Title: Mucin-6 (Muc6) in Mus musculus [Q80T03]

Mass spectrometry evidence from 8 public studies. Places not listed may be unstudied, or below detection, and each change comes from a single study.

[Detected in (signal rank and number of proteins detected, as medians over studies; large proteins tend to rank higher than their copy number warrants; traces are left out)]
• feces (Mus musculus with microbial community)  rank 51 of 170 (1 study)
• stomach  rank 720 of 7700 (3 studies, 560 to 2100)
• gastric epithelial cells  rank 570 of 4400 (1 study)
• cecal contents (microbial community with Mus musculus)  rank 470 of 1800 (1 study)
• feces (microbial community with Mus musculus)  rank 380 of 750 (1 study)
• intestine  rank 2900 of 7800 (2 studies, 360 to 5500)

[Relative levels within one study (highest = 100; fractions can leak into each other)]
• stomach 100

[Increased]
• 4 weeks vs 1 week of age [spleen of C57BL/6J mice]: 1.5-fold (n=10)
• proximal tubule megalin deletion vs Cre-negative control, before cardiac arrest and CPR [24 h urine collections from adult LRP2(fl/fl);apoE-Cre mice]: 8.3-fold (n=2)